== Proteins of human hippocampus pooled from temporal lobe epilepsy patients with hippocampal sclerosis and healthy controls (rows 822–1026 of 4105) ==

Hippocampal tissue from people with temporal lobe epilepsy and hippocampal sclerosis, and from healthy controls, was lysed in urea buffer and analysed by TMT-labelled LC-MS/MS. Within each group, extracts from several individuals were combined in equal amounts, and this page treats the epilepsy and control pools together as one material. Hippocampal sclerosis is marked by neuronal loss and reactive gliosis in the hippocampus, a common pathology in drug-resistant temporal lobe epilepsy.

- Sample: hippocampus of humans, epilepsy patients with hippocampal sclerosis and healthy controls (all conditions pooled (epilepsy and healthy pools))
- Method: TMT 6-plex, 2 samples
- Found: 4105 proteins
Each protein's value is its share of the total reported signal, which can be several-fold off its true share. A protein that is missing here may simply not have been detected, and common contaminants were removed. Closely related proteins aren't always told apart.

LIN7A (Protein lin-7 homolog A) [O14910]: 250 ppm; ERP29 (Endoplasmic reticulum resident protein 29) [P30040]: 250 ppm; SV2A (Synaptic vesicle glycoprotein 2A) [Q7L0J3]: 250 ppm; TWF2 (Twinfilin-2) [Q6IBS0]: 250 ppm; HNRNPR (Heterogeneous nuclear ribonucleoprotein R) [O43390]: 250 ppm; WBP2 (WW domain-binding protein 2) [Q969T9]: 250 ppm; PNP (Purine nucleoside phosphorylase) [P00491]: 240 ppm; PSMD11 (26S proteasome non-ATPase regulatory subunit 11) [O00231]: 240 ppm; FGA (Fibrinogen alpha chain) [P02671]: 240 ppm; SFXN3 (Sideroflexin-3) [Q9BWM7]: 240 ppm; SBF1 (Myotubularin-related protein 5) [O95248]: 240 ppm; BDH2 (Dehydrogenase/reductase SDR family member 6) [Q9BUT1]: 240 ppm; IQSEC1 (IQ motif and SEC7 domain-containing protein 1) [Q6DN90]: 240 ppm; NDRG1 (Protein NDRG1) [Q92597]: 240 ppm.
PHF24 (PHD finger protein 24) [Q9UPV7]: 240 ppm; GNAS (Guanine nucleotide-binding protein G(s) subunit alpha isoforms XLas) [Q5JWF2]: 240 ppm; CDC42BPB (Serine/threonine-protein kinase MRCK beta) [Q9Y5S2]: 240 ppm; TUBB2B (Tubulin beta-2B chain) [Q9BVA1]: 240 ppm; ARPC5L (Actin-related protein 2/3 complex subunit 5-like protein) [Q9BPX5]: 240 ppm; PSMD4 (26S proteasome non-ATPase regulatory subunit 4) [P55036]: 240 ppm; STAM (Signal transducing adapter molecule 1) [Q92783]: 240 ppm; PDIA4 (Protein disulfide-isomerase A4) [P13667]: 240 ppm; HIP1R (Huntingtin-interacting protein 1-related protein) [O75146]: 240 ppm; RPS3 (Small ribosomal subunit protein uS3) [P23396]: 240 ppm; EPHA4 (Ephrin type-A receptor 4) [P54764]: 240 ppm; CYC1 (Cytochrome c1, heme protein, mitochondrial) [P08574]: 240 ppm; CD44 (CD44 antigen) [P16070]: 240 ppm; RASAL1 (RasGAP-activating-like protein 1) [O95294]: 240 ppm.
SLC25A4 (ADP/ATP translocase 1) [P12235]: 240 ppm; NDUFS4 (NADH dehydrogenase [ubiquinone] iron-sulfur protein 4, mitochondrial) [O43181]: 240 ppm; SRSF3 (Serine/arginine-rich splicing factor 3) [P84103]: 240 ppm; GNA13 (Guanine nucleotide-binding protein subunit alpha-13) [Q14344]: 240 ppm; MPI (Mannose-6-phosphate isomerase) [P34949]: 240 ppm; IDH3G (Isocitrate dehydrogenase [NAD] subunit gamma, mitochondrial) [P51553]: 240 ppm; SHANK3 (SH3 and multiple ankyrin repeat domains protein 3) [Q9BYB0]: 240 ppm; DYNLL1 (Dynein light chain 1, cytoplasmic) [P63167]: 240 ppm; PCBP2 (Poly(rC)-binding protein 2) [Q15366]: 240 ppm; PDXP (Chronophin) [Q96GD0]: 240 ppm; PAK2 (Serine/threonine-protein kinase PAK 2) [Q13177]: 240 ppm; APPL1 (DCC-interacting protein 13-alpha) [Q9UKG1]: 230 ppm; FN3KRP (Ketosamine-3-kinase) [Q9HA64]: 230 ppm; CORO2B (Coronin-2B) [Q9UQ03]: 230 ppm.
PCYT2 (Ethanolamine-phosphate cytidylyltransferase) [Q99447]: 230 ppm; LAMB2 (Laminin subunit beta-2) [P55268]: 230 ppm; CNTNAP1 (Contactin-associated protein 1) [P78357]: 230 ppm; PSMC4 (26S proteasome regulatory subunit 6B) [P43686]: 230 ppm; AIFM1 (Apoptosis-inducing factor 1, mitochondrial) [O95831]: 230 ppm; ASRGL1 (Isoaspartyl peptidase/L-asparaginase) [Q7L266]: 230 ppm; GAS7 (Growth arrest-specific protein 7) [O60861]: 230 ppm; IARS2 (Isoleucine--tRNA ligase, mitochondrial) [Q9NSE4]: 230 ppm; ABR (Active breakpoint cluster region-related protein) [Q12979]: 230 ppm; OGDHL (2-oxoglutarate dehydrogenase-like, mitochondrial) [Q9ULD0]: 230 ppm; MYH14 (Myosin-14) [Q7Z406]: 230 ppm; HPX (Hemopexin) [P02790]: 230 ppm; CYRIB (CYFIP-related Rac1 interactor B) [Q9NUQ9]: 230 ppm; ORM1 (Alpha-1-acid glycoprotein 1) [P02763]: 230 ppm.
ACOT13 (Acyl-coenzyme A thioesterase 13) [Q9NPJ3]: 230 ppm; NADK2 (NAD kinase 2, mitochondrial) [Q4G0N4]: 230 ppm; IST1 (IST1 homolog) [P53990]: 230 ppm; NDUFA2 (NADH dehydrogenase [ubiquinone] 1 alpha subcomplex subunit 2) [O43678]: 230 ppm; HIBCH (3-hydroxyisobutyryl-CoA hydrolase, mitochondrial) [Q6NVY1]: 230 ppm; TMSB10 (Thymosin beta-10) [P63313]: 230 ppm; THOP1 (Thimet oligopeptidase) [P52888]: 230 ppm; ACBD7 (Acyl-CoA-binding domain-containing protein 7) [Q8N6N7]: 230 ppm; ABHD10 (Palmitoyl-protein thioesterase ABHD10, mitochondrial) [Q9NUJ1]: 230 ppm; CIT (Citron Rho-interacting kinase) [O14578]: 230 ppm; GSTM1 (Glutathione S-transferase Mu 1) [P09488]: 230 ppm; PLPBP (Pyridoxal phosphate homeostasis protein) [O94903]: 230 ppm; NUMBL (Numb-like protein) [Q9Y6R0]: 230 ppm; NAXD (ATP-dependent (S)-NAD(P)H-hydrate dehydratase) [Q8IW45]: 230 ppm.
APEH (Acylamino-acid-releasing enzyme) [P13798]: 220 ppm; CRAT (Carnitine O-acetyltransferase) [P43155]: 220 ppm; ARHGEF2 (Rho guanine nucleotide exchange factor 2) [Q92974]: 220 ppm; NPTXR (Neuronal pentraxin receptor) [O95502]: 220 ppm; PLIN3 (Perilipin-3) [O60664]: 220 ppm; SCG2 (Secretogranin-2) [P13521]: 220 ppm; ARPC3 (Actin-related protein 2/3 complex subunit 3) [O15145]: 220 ppm; DUSP3 (Dual specificity protein phosphatase 3) [P51452]: 220 ppm; PTPRD (Receptor-type tyrosine-protein phosphatase delta) [P23468]: 220 ppm; PSMA4 (Proteasome subunit alpha type-4) [P25789]: 220 ppm; H3C1 (Histone H3.1) [P68431]: 220 ppm; SLC1A3 (Excitatory amino acid transporter 1) [P43003]: 220 ppm; APOD (Apolipoprotein D) [P05090]: 220 ppm; ARPC4 (Actin-related protein 2/3 complex subunit 4) [P59998]: 220 ppm.
NDUFA5 (NADH dehydrogenase [ubiquinone] 1 alpha subcomplex subunit 5) [Q16718]: 220 ppm; ANKS1B (Ankyrin repeat and sterile alpha motif domain-containing protein 1B) [Q7Z6G8]: 220 ppm; SLK (STE20-like serine/threonine-protein kinase) [Q9H2G2]: 220 ppm; ACOT9 (Acyl-coenzyme A thioesterase 9, mitochondrial) [Q9Y305]: 220 ppm; PRKCE (Protein kinase C epsilon type) [Q02156]: 220 ppm; PARP1 (Poly [ADP-ribose] polymerase 1) [P09874]: 220 ppm; CPNE3 (Copine-3) [O75131]: 220 ppm; CAPZA1 (F-actin-capping protein subunit alpha-1) [P52907]: 220 ppm; PPFIA2 (Liprin-alpha-2) [O75334]: 220 ppm; NDUFA12 (NADH dehydrogenase [ubiquinone] 1 alpha subcomplex subunit 12) [Q9UI09]: 220 ppm; NDUFS3 (NADH dehydrogenase [ubiquinone] iron-sulfur protein 3, mitochondrial) [O75489]: 220 ppm; UBE2M (NEDD8-conjugating enzyme Ubc12) [P61081]: 220 ppm; HEBP1 (Heme-binding protein 1) [Q9NRV9]: 220 ppm; RAB3GAP1 (Rab3 GTPase-activating protein catalytic subunit) [Q15042]: 220 ppm.
SEPTIN6 (Septin-6) [Q14141]: 220 ppm; PRKAR1A (cAMP-dependent protein kinase type I-alpha regulatory subunit) [P10644]: 220 ppm; SPTBN4 (Spectrin beta chain, non-erythrocytic 4) [Q9H254]: 220 ppm; PTPN23 (Tyrosine-protein phosphatase non-receptor type 23) [Q9H3S7]: 210 ppm; G6PD (Glucose-6-phosphate 1-dehydrogenase) [P11413]: 210 ppm; ALAD (Delta-aminolevulinic acid dehydratase) [P13716]: 210 ppm; TSC22D1 (TSC22 domain family protein 1) [Q15714]: 210 ppm; ANXA1 (Annexin A1) [P04083]: 210 ppm; MAPRE1 (Microtubule-associated protein RP/EB family member 1) [Q15691]: 210 ppm; IVD (Isovaleryl-CoA dehydrogenase, mitochondrial) [P26440]: 210 ppm; BLVRB (Flavin reductase (NADPH)) [P30043]: 210 ppm; PTGDS (Prostaglandin-H2 D-isomerase) [P41222]: 210 ppm; MYLK (Myosin light chain kinase, smooth muscle) [Q15746]: 210 ppm; CST3 (Cystatin-C) [P01034]: 210 ppm.
SNX1 (Sorting nexin-1) [Q13596]: 210 ppm; TOLLIP (Toll-interacting protein) [Q9H0E2]: 210 ppm; SEC31A (Protein transport protein Sec31A) [O94979]: 210 ppm; SARS1 (Serine--tRNA ligase, cytoplasmic) [P49591]: 210 ppm; MVP (Major vault protein) [Q14764]: 210 ppm; ABLIM2 (Actin-binding LIM protein 2) [Q6H8Q1]: 210 ppm; VAT1 (Synaptic vesicle membrane protein VAT-1 homolog) [Q99536]: 210 ppm; PSMD1 (26S proteasome non-ATPase regulatory subunit 1) [Q99460]: 210 ppm; CAMK4 (Calcium/calmodulin-dependent protein kinase type IV) [Q16566]: 210 ppm; CAMK1D (Calcium/calmodulin-dependent protein kinase type 1D) [Q8IU85]: 210 ppm; PLXNA1 (Plexin-A1) [Q9UIW2]: 210 ppm; ADAP1 (Arf-GAP with dual PH domain-containing protein 1) [O75689]: 210 ppm; KIAA1217 (Sickle tail protein homolog) [Q5T5P2]: 210 ppm; ARHGAP35 (Rho GTPase-activating protein 35) [Q9NRY4]: 210 ppm.
AUH (Methylglutaconyl-CoA hydratase, mitochondrial) [Q13825]: 210 ppm; DDB1 (DNA damage-binding protein 1) [Q16531]: 210 ppm; BPNT1 (3'(2'),5'-bisphosphate nucleotidase 1) [O95861]: 210 ppm; ARHGEF7 (Rho guanine nucleotide exchange factor 7) [Q14155]: 210 ppm; CUL3 (Cullin-3) [Q13618]: 210 ppm; SH3GL1 (Endophilin-A2) [Q99961]: 210 ppm; CYB5R3 (NADH-cytochrome b5 reductase 3) [P00387]: 210 ppm; DNAJA1 (DnaJ homolog subfamily A member 1) [P31689]: 210 ppm; ALCAM (CD166 antigen) [Q13740]: 200 ppm; WNK1 (Serine/threonine-protein kinase WNK1) [Q9H4A3]: 200 ppm; KIF5B (Kinesin-1 heavy chain) [P33176]: 200 ppm; ANP32A (Acidic leucine-rich nuclear phosphoprotein 32 family member A) [P39687]: 200 ppm; CAPG (Macrophage-capping protein) [P40121]: 200 ppm; STXBP6 (Syntaxin-binding protein 6) [Q8NFX7]: 200 ppm.
STX7 (Syntaxin-7) [O15400]: 200 ppm; SORD (Sorbitol dehydrogenase) [Q00796]: 200 ppm; ECHDC1 (Ethylmalonyl-CoA decarboxylase) [Q9NTX5]: 200 ppm; COL6A3 (Collagen alpha-3(VI) chain) [P12111]: 200 ppm; APOA2 (Apolipoprotein A-II) [P02652]: 200 ppm; WDR37 (WD repeat-containing protein 37) [Q9Y2I8]: 200 ppm; CADM4 (Cell adhesion molecule 4) [Q8NFZ8]: 200 ppm; SGTA (Small glutamine-rich tetratricopeptide repeat-containing protein alpha) [O43765]: 200 ppm; PSMC1 (26S proteasome regulatory subunit 4) [P62191]: 200 ppm; CMBL (Carboxymethylenebutenolidase homolog) [Q96DG6]: 200 ppm; PSMD3 (26S proteasome non-ATPase regulatory subunit 3) [O43242]: 200 ppm; ADAM22 (Disintegrin and metalloproteinase domain-containing protein 22) [Q9P0K1]: 200 ppm; CTNND1 (Catenin delta-1) [O60716]: 200 ppm; RPSA (Small ribosomal subunit protein uS2) [P08865]: 200 ppm.
TTC1 (Tetratricopeptide repeat protein 1) [Q99614]: 200 ppm; HDHD2 (Haloacid dehalogenase-like hydrolase domain-containing protein 2) [Q9H0R4]: 200 ppm; TRAP1 (Heat shock protein 75 kDa, mitochondrial) [Q12931]: 200 ppm; CMAS (N-acylneuraminate cytidylyltransferase) [Q8NFW8]: 200 ppm; LANCL1 (Glutathione S-transferase LANCL1) [O43813]: 200 ppm; VPS4A (Vacuolar protein sorting-associated protein 4A) [Q9UN37]: 200 ppm; TSFM (Elongation factor Ts, mitochondrial) [P43897]: 200 ppm; ACADM (Medium-chain specific acyl-CoA dehydrogenase, mitochondrial) [P11310]: 200 ppm; UBA6 (Ubiquitin-like modifier-activating enzyme 6) [A0AVT1]: 200 ppm; CALU (Calumenin) [O43852]: 200 ppm; SYNE1 (Nesprin-1) [Q8NF91]: 200 ppm; MYO1D (Unconventional myosin-Id) [O94832]: 200 ppm; ACAD8 (Isobutyryl-CoA dehydrogenase, mitochondrial) [Q9UKU7]: 200 ppm; RAB3GAP2 (Rab3 GTPase-activating protein non-catalytic subunit) [Q9H2M9]: 200 ppm.
NDUFS8 (NADH dehydrogenase [ubiquinone] iron-sulfur protein 8, mitochondrial) [O00217]: 200 ppm; RGS7 (Regulator of G-protein signaling 7) [P49802]: 200 ppm; TRIM36 (E3 ubiquitin-protein ligase TRIM36) [Q9NQ86]: 200 ppm; BRSK1 (Serine/threonine-protein kinase BRSK1) [Q8TDC3]: 200 ppm; HEPACAM (Hepatic and glial cell adhesion molecule) [Q14CZ8]: 200 ppm; STXBP3 (Syntaxin-binding protein 3) [O00186]: 200 ppm; MAPK10 (Mitogen-activated protein kinase 10) [P53779]: 200 ppm; GSTM3 (Glutathione S-transferase Mu 3) [P21266]: 200 ppm; WDR47 (WD repeat-containing protein 47) [O94967]: 200 ppm; SCP2 (Sterol carrier protein 2) [P22307]: 200 ppm; ATOX1 (Copper transport protein ATOX1) [O00244]: 200 ppm; EIF3A (Eukaryotic translation initiation factor 3 subunit A) [Q14152]: 190 ppm; DCTN4 (Dynactin subunit 4) [Q9UJW0]: 190 ppm; ARL8B (ADP-ribosylation factor-like protein 8B) [Q9NVJ2]: 190 ppm.
MAOA (Amine oxidase [flavin-containing] A) [P21397]: 190 ppm; GRHPR (Glyoxylate reductase/hydroxypyruvate reductase) [Q9UBQ7]: 190 ppm; PREPL (Prolyl endopeptidase-like) [Q4J6C6]: 190 ppm; TIMM9 (Mitochondrial import inner membrane translocase subunit Tim9) [Q9Y5J7]: 190 ppm; PIP4K2A (Phosphatidylinositol 5-phosphate 4-kinase type-2 alpha) [P48426]: 190 ppm; ACP1 (Low molecular weight phosphotyrosine protein phosphatase) [P24666]: 190 ppm; EIF4A1 (Eukaryotic initiation factor 4A-I) [P60842]: 190 ppm; LIMCH1 (LIM and calponin homology domains-containing protein 1) [Q9UPQ0]: 190 ppm; HUWE1 (E3 ubiquitin-protein ligase HUWE1) [Q7Z6Z7]: 190 ppm; RAP1B (Ras-related protein Rap-1b) [P61224]: 190 ppm; RAB3C (Ras-related protein Rab-3C) [Q96E17]: 190 ppm; TOM1L2 (TOM1-like protein 2) [Q6ZVM7]: 190 ppm; AP1B1 (AP-1 complex subunit beta-1) [Q10567]: 190 ppm; RAP1GAP (Rap1 GTPase-activating protein 1) [P47736]: 190 ppm.
RAB11B (Ras-related protein Rab-11B) [Q15907]: 190 ppm; LRP1 (Prolow-density lipoprotein receptor-related protein 1) [Q07954]: 190 ppm; APP (Amyloid-beta precursor protein) [P05067]: 190 ppm; ANLN (Anillin) [Q9NQW6]: 190 ppm; PALM2AKAP2 (PALM2-AKAP2 fusion protein) [Q9Y2D5]: 190 ppm; ATP6V1F (V-type proton ATPase subunit F) [Q16864]: 190 ppm; SGTB (Small glutamine-rich tetratricopeptide repeat-containing protein beta) [Q96EQ0]: 190 ppm; UBE2L3 (Ubiquitin-conjugating enzyme E2 L3) [P68036]: 190 ppm; HNRNPH1 (Heterogeneous nuclear ribonucleoprotein H) [P31943]: 190 ppm.